== Prep, Prolyl endopeptidase in Mus musculus (entries 1 to 242 of 484) ==

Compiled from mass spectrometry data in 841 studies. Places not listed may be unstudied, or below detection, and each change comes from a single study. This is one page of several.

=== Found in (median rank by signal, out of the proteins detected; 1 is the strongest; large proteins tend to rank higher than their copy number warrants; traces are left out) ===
NSC-34 cells [rank 59 of 6300 (1 study)]
skin fibroblasts [rank 110 of 5400 (1 study)]
embryo head [rank 130 of 7400 (1 study)]
N9 microglia [rank 140 of 6300 (1 study)]
C2C12 myoblasts [rank 75 of 1700 (1 study)]
bone marrow pro/pre-B cells [rank 130 of 4200 (1 study)]
muscle satellite cells [rank 110 of 2700 (1 study)]
lung tumor-derived cells [rank 92 of 1800 (1 study)]
ML-1 cells [rank 180 of 7000 (1 study)]
B16-F10 cells [rank 190 of 7400 (1 study)]
spermatocytes [rank 200 of 7000 (1 study)]
LLC cells [rank 180 of 5500 (1 study)]
colon crypt stem cells [rank 98 of 1600 (1 study)]
spinal cord neural stem cells [rank 190 of 5400 (1 study)]
retinal progenitor cells [rank 190 of 4700 (1 study)]
colon tuft cells [rank 79 of 830 (1 study)]
activated CD4+ T cells [rank 190 of 4600 (2 studies, 180 to 200)]
NCU10K cells [rank 170 of 3600 (1 study)]
iKras PDAC cells [rank 210 of 5100 (1 study)]
B16 cells [rank 220 of 5600 (1 study)]
lung fibroblasts [rank 260 of 7100 (1 study)]
alveolar type 2 cells [rank 190 of 3700 (1 study)]
C2C12 cells [rank 250 of 6100 (2 studies, 240 to 250)]
Hoxb8 progenitor cells [rank 220 of 4800 (1 study)]
Th2 cells [rank 280 of 7200 (2 studies, 190 to 380)]
spermatogonia [rank 260 of 5900 (2 studies, 220 to 300)]
diaphragm [rank 270 of 6100 (1 study)]
MPC3 cells [rank 180 of 2500 (1 study)]
colon absorptive progenitor cells [rank 150 of 1600 (1 study)]
LM3 cells [rank 300 of 5800 (1 study)]
KPK cells [rank 240 of 3700 (1 study)]
bEnd.3 cells [rank 290 of 5300 (2 studies, 240 to 340)]
pericytes [rank 290 of 5000 (1 study)]
MH22a cells [rank 330 of 6300 (1 study)]
colon enterocytes [rank 160 of 1500 (1 study)]
jejunum [rank 290 of 4500 (4 studies, 200 to 960)]
CLU177 cells [rank 280 of 4100 (1 study)]
fibroblasts [rank 340 of 6400 (2 studies, 290 to 400)]
bronchoalveolar lavage fluid [rank 170 of 1500 (2 studies)]
blood progenitor cells [rank 400 of 8300 (1 study)]
anterior presomitic mesoderm [rank 380 of 7500 (1 study)]
posterior presomitic mesoderm [rank 380 of 7400 (1 study)]
somites [rank 390 of 7500 (1 study)]
head [rank 350 of 5800 (1 study)]
NIH-3T3 cells [rank 300 of 4100 (10 studies, middle half 170 to 490)]
cytotoxic T cells [rank 390 of 6600 (5 studies, 360 to 490)]
Ba/F3 cells [rank 340 of 4900 (3 studies, 270 to 360)]
spinal cord stem cell cultures [rank 340 of 4900 (1 study)]
lens fiber cells [rank 240 of 2300 (1 study)]
ovary [rank 410 of 6900 (2 studies, 170 to 660)]
RAW264.7 cells (Mus musculus with Streptococcus suis) [rank 270 of 2800 (1 study)]
γδT17 cells [rank 400 of 6100 (1 study)]
colon secretory progenitor cells [rank 170 of 1100 (1 study)]
preosteoclasts [rank 390 of 5600 (1 study)]
Neuro-2a cells [rank 380 of 5200 (4 studies, 200 to 950)]
paw skin [rank 440 of 6900 (2 studies, 440 to 450)]
lung tumor [rank 380 of 5000 (2 studies, 220 to 540)]
cortical neurons (Mus musculus with West Nile virus) [rank 380 of 4800 (1 study)]
Hoxb8-derived neutrophils [rank 340 of 3900 (1 study)]
cortical cultures (Mus musculus with Human alphaherpesvirus 1) [rank 360 of 4100 (1 study)]
Pfa1 cells [rank 360 of 4100 (1 study)]
visceral adipose tissue [rank 530 of 8700 (1 study)]
neural progenitor cells [rank 390 of 4600 (2 studies, 310 to 460)]
lens [rank 310 of 3100 (2 studies, 300 to 330)]
testis [rank 430 of 5500 (8 studies, middle half 410 to 550)]
lymph node T cells [rank 480 of 7000 (1 study)]
cortico-hippocampal neurons [rank 360 of 3800 (1 study)]
activated B cells [rank 520 of 7800 (2 studies, 350 to 690)]
pre-B cells [rank 320 of 3000 (2 studies, 240 to 400)]
lung [rank 420 of 5000 (21 studies, middle half 270 to 890)]
cortical astrocytes [rank 370 of 3900 (2 studies, 240 to 500)]
peripheral nerve [rank 320 of 2900 (1 study)]
primary myoblasts [rank 440 of 5000 (2 studies, 210 to 660)]
muscle [rank 360 of 3500 (2 studies, 340 to 390)]
CT26 cells [rank 280 of 2100 (1 study)]
preMegE bone marrow progenitors [rank 400 of 4200 (1 study)]
bone marrow-derived dendritic cells (Mus musculus with Murine coronavirus) [rank 320 of 2600 (1 study)]
bone marrow stromal cells [rank 180 of 800 (1 study)]
embryonic fibroblasts [rank 440 of 4800 (26 studies, middle half 200 to 730)]
IMG microglial cells [rank 570 of 7700 (2 studies, 440 to 710)]
TtT/GF cells [rank 290 of 2000 (1 study)]
neuroblastoma tumor [rank 590 of 8200 (2 studies, 440 to 750)]
preCFU-E bone marrow progenitors [rank 440 of 4400 (1 study)]
liver sinusoidal endothelial cells [rank 540 of 6500 (1 study)]
MEF cells [rank 490 of 5100 (1 study)]
T cells [rank 490 of 5100 (4 studies, 370 to 800)]
lineage-negative bone marrow cells [rank 440 of 4000 (1 study)]
spleen B cells [rank 530 of 5900 (2 studies, 460 to 610)]
BV-2 cells [rank 560 of 6000 (5 studies, 230 to 800)]
blastocyst [rank 460 of 4200 (5 studies, 260 to 1400)]
AML cells [rank 550 of 5600 (1 study)]
GT1-7 cells [rank 460 of 3700 (1 study)]
osteoclasts [rank 440 of 3400 (1 study)]
forebrain [rank 660 of 7600 (1 study)]
reticulocytes [rank 340 of 2000 (1 study)]
activated splenocytes [rank 560 of 5000 (1 study)]
neural stem cells [rank 470 of 3600 (4 studies, 240 to 680)]
E0771 cells [rank 610 of 6000 (1 study)]
bone marrow-derived dendritic cells [rank 430 of 2900 (2 studies, 220 to 630)]
hepatocellular carcinoma tumor [rank 260 of 1100 (1 study)]
T-cell blasts [rank 510 of 4100 (1 study)]
colon epithelial cells [rank 610 of 5800 (4 studies, 300 to 1900)]
mini-oocytes [rank 630 of 6000 (1 study)]
pancreatic cancer cells [rank 680 of 7100 (1 study)]
synovial fluid [rank 360 of 2000 (1 study)]
dendritic cells [rank 190 of 560 (1 study)]
cortical cultures [rank 540 of 4200 (1 study)]
MutuDC cells [rank 670 of 6400 (1 study)]
spinal cord macrophages [rank 760 of 8400 (1 study)]
B cells [rank 660 of 6000 (3 studies, 200 to 720)]
tenocytes [rank 670 of 6200 (1 study)]
BMA3.1A7 cells [rank 630 of 5500 (1 study)]
primary neurons [rank 810 of 9200 (1 study)]
cardiac outflow tract [rank 670 of 6200 (1 study)]
rectus femoris muscle [rank 440 of 2700 (1 study)]
superior mesenteric artery [rank 420 of 2400 (1 study)]
reprogrammed hepatocytes [rank 530 of 3800 (1 study)]
cortical neurons [rank 600 of 4900 (9 studies, middle half 430 to 870)]
thalamus [rank 620 of 5200 (2 studies, 430 to 810)]
natural killer cells [rank 600 of 4600 (2 studies, 530 to 670)]
Hepa 1-6 cells [rank 700 of 6100 (2 studies, 420 to 970)]
quadriceps muscle [rank 500 of 3100 (3 studies, 360 to 660)]
muscle stem cells [rank 680 of 5900 (2 studies, 260 to 1100)]
activated T cells [rank 420 of 2300 (1 study)]
calvarial osteoblasts [rank 620 of 4800 (1 study)]
pancreatic cancer organoids [rank 650 of 5100 (1 study)]
small intestine epithelium [rank 590 of 4200 (2 studies, 100 to 1100)]
bone marrow neutrophils [rank 590 of 4000 (3 studies, 560 to 1700)]
Hoxb8-FL cells [rank 480 of 2600 (1 study)]
CD8+ T cells [rank 770 of 6500 (15 studies, middle half 420 to 1100)]
nucleus pulposus [rank 620 of 4300 (1 study)]
thymus [rank 840 of 7800 (3 studies, 210 to 1300)]
cancer-associated fibroblasts [rank 710 of 5500 (1 study)]
gastruloids [rank 680 of 5000 (1 study)]
embryonic stem cells [rank 680 of 5000 (25 studies, middle half 520 to 1200)]
lymph node fibroblastic reticular cells [rank 500 of 2800 (1 study)]
neural retina [rank 760 of 6200 (2 studies, 740 to 780)]
soleus muscle [rank 570 of 3500 (8 studies, middle half 430 to 770)]
extensor digitorum longus muscle [rank 570 of 3400 (2 studies, 500 to 640)]
distal colon [rank 770 of 6000 (1 study)]
glomeruli [rank 990 of 9700 (1 study)]
small cell lung cancer cells [rank 760 of 5700 (1 study)]
heart infarct border zone [rank 540 of 2900 (1 study)]
neocortex [rank 720 of 5100 (1 study)]
cultured hippocampal neurons [rank 670 of 4400 (1 study)]
mixed forebrain culture [rank 580 of 3300 (1 study)]
lung neutrophils [rank 640 of 4000 (2 studies, 600 to 690)]
embryonic cerebral cortex [rank 800 of 6200 (2 studies, 490 to 1100)]
AML12 cells [rank 660 of 4100 (3 studies, 470 to 700)]
C2C12 myotubes [rank 630 of 3700 (4 studies, 340 to 910)]
spleen [rank 830 of 6300 (12 studies, middle half 500 to 1200)]
Paneth cells (Mus musculus with Salmonella enterica) [rank 710 of 4600 (1 study)]
round spermatids [rank 820 of 6100 (2 studies, 820 to 830)]
Paneth cells [rank 710 of 4600 (1 study)]
tail tendon [rank 510 of 2300 (1 study)]
bone marrow monocytes [rank 680 of 4100 (1 study)]
bone marrow-derived macrophages [rank 640 of 3600 (13 studies, middle half 380 to 860)]
spleen T cells [rank 620 of 3300 (1 study)]
Y1 cells [rank 620 of 3400 (1 study)]
retina [rank 660 of 3800 (14 studies, middle half 330 to 1200)]
sperm [rank 700 of 4200 (3 studies, 500 to 810)]
leukemia stem cells [rank 840 of 6100 (2 studies, 620 to 1100)]
mIMCD-3 cells [rank 770 of 5100 (2 studies, 610 to 930)]
blood plasma [rank 450 of 1700 (2 studies, 410 to 500)]
stomach [rank 950 of 7700 (3 studies, 910 to 1200)]
proximal colon [rank 850 of 5900 (1 study)]
prefrontal cortex [rank 820 of 5600 (4 studies, 290 to 1200)]
mammary tumor cells [rank 580 of 2800 (2 studies, 220 to 950)]
skeletal muscle [rank 640 of 3200 (16 studies, middle half 380 to 910)]
CD4+ T cells [rank 910 of 6600 (8 studies, middle half 780 to 960)]
intestinal organoids [rank 760 of 4600 (3 studies, 460 to 890)]
hepatocytes [rank 800 of 4900 (4 studies, 380 to 3000)]
hepatoma cells [rank 1100 of 8600 (1 study)]
RAW264.7 cells [rank 700 of 3800 (6 studies, 390 to 1800)]
large intestine [rank 980 of 7300 (1 study)]
alveolar macrophages [rank 730 of 4000 (1 study)]
sciatic nerve [rank 850 of 5500 (6 studies, 140 to 1300)]
hippocampal neurons [rank 1000 of 7300 (2 studies, 920 to 1100)]
triceps brachii muscle [rank 520 of 2000 (1 study)]
3T3-L1 adipocytes [rank 640 of 3000 (1 study)]
saliva [rank 620 of 2700 (1 study)]
pluripotent stem cells [rank 1000 of 7000 (1 study)]
oocytes [rank 720 of 3600 (3 studies, 500 to 2200)]
liver endothelial cells [rank 770 of 4100 (1 study)]
KP-1 cells [rank 720 of 3600 (1 study)]
cortical GFP-negative cells [rank 760 of 3900 (2 studies, 130 to 1400)]
cerebral cortex [rank 820 of 4500 (15 studies, middle half 510 to 1200)]
granulosa cells [rank 700 of 3200 (1 study)]
back skin [rank 740 of 3600 (1 study)]
bone marrow [rank 820 of 4400 (4 studies, 620 to 1200)]
colon (Mus musculus with Citrobacter rodentium) [rank 850 of 4700 (1 study)]
immortalized macrophages [rank 730 of 3400 (2 studies, 310 to 1100)]
embryonic heart ventricle [rank 280 of 500 (1 study)]
flexor digitorum brevis muscle [rank 510 of 1700 (1 study)]
submandibular gland [rank 790 of 3900 (1 study)]
olfactory bulb [rank 880 of 4800 (2 studies, 440 to 1300)]
bone marrow inflammatory monocytes [rank 1000 of 6700 (1 study)]
midbrain [rank 910 of 5100 (1 study)]
liver [rank 880 of 4800 (89 studies, middle half 600 to 1100)]
intestine [rank 1000 of 6000 (4 studies, 150 to 2300)]
hematopoietic progenitor cells [rank 1100 of 6600 (1 study)]
gastrocnemius muscle [rank 720 of 3100 (6 studies, 340 to 920)]
brain [rank 900 of 4700 (44 studies, middle half 600 to 1200)]
ileum [rank 820 of 3800 (2 studies, 810 to 820)]
Hoxb8-derived macrophages [rank 950 of 5100 (2 studies, 730 to 1200)]
ventral tegmental area [rank 750 of 3200 (1 study)]
cortical thymic epithelial cells [rank 720 of 2900 (1 study)]
peritoneal exudate cells [rank 920 of 4700 (1 study)]
sublingual gland [rank 830 of 3900 (1 study)]
podocytes [rank 990 of 5500 (2 studies, 520 to 1500)]
cultured microglia [rank 1100 of 7000 (1 study)]
colon [rank 790 of 3400 (11 studies, middle half 530 to 810)]
immortalized bone marrow-derived macrophages [rank 900 of 4400 (5 studies, 260 to 2000)]
naive CD4+ T cells [rank 800 of 3500 (4 studies, 520 to 900)]
cortical projection neurons [rank 520 of 1400 (1 study)]
cardiomyocytes [rank 580 of 1800 (3 studies, 520 to 620)]
pancreas [rank 1100 of 7000 (3 studies, 490 to 1500)]
tibialis anterior muscle [rank 610 of 2000 (3 studies, 560 to 950)]
corpus callosum [rank 980 of 5100 (2 studies, 790 to 1200)]
pancreatic islets [rank 1000 of 5700 (6 studies, 360 to 1400)]
blood myeloid cells [rank 1100 of 6000 (1 study)]
striatum [rank 1000 of 5400 (8 studies, middle half 810 to 1400)]
skin [rank 720 of 2600 (4 studies, 590 to 1100)]
cecum [rank 910 of 4200 (1 study)]
forepaw [rank 840 of 3500 (1 study)]
gonadal adipose tissue [rank 1100 of 6400 (1 study)]
hematopoietic stem cells [rank 560 of 1500 (3 studies, 540 to 930)]
hippocampal slice culture [rank 600 of 1800 (1 study)]
gonadal white adipocytes [rank 1300 of 7600 (1 study)]
forearm bone [rank 1200 of 6400 (1 study)]
circle of Willis [rank 910 of 4000 (1 study)]
fetal liver HSPCs [rank 890 of 3800 (1 study)]
heart [rank 890 of 3700 (34 studies, middle half 620 to 1200)]
blood basophils [rank 890 of 3700 (1 study)]
hippocampus [rank 960 of 4200 (44 studies, middle half 780 to 1200)]
Th17 cells [rank 1000 of 4600 (2 studies, 320 to 1700)]
cortex [rank 870 of 3400 (4 studies, 710 to 1200)]
J774A.1 cells [rank 1200 of 5900 (1 study)]
kidney medullary cells [rank 980 of 4200 (1 study)]
thoracic aorta [rank 1400 of 7900 (1 study)]
astrocytes [rank 1300 of 6800 (2 studies, 210 to 2300)]
subcutaneous white adipose tissue [rank 1200 of 6100 (3 studies, 880 to 1800)]